# Lysine-specific permease (lysP) in Pseudomonas aeruginosa

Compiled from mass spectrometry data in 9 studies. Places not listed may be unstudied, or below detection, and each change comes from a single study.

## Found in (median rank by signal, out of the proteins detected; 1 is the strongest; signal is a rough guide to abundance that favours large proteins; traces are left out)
  cultured cells (Pseudomonas aeruginosa with Pseudomonas phage WCHPA-P1); #910 of 3400 (1 study)
  cultured cells (Pseudomonas aeruginosa with Pseudomonas phage phiKZ); #1400 of 3000 (2 studies, 1300 to 1500)
  cultured cells; #1600 of 3100 (6 studies, 930 to 2300)
  intracellular in epithelial cells (Pseudomonas aeruginosa with Homo sapiens); #2300 of 4200 (1 study)

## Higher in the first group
  Pseudomonas aeruginosa clinical isolate LESB58 grown in cation-adjusted Mueller-Hinton broth; carbenicillin (4 h) vs untreated 4 h control: 2.1x (n=4)
  Pseudomonas aeruginosa UCBPP-PA14 cells in MOPS minimal medium; nutrient-replete growth vs 48 h nitrogen starvation: 3.3x (n=4)

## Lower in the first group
  Pseudomonas aeruginosa PAO1 cells; 10 µM D3 vs DMSO: 1.6x (n=4)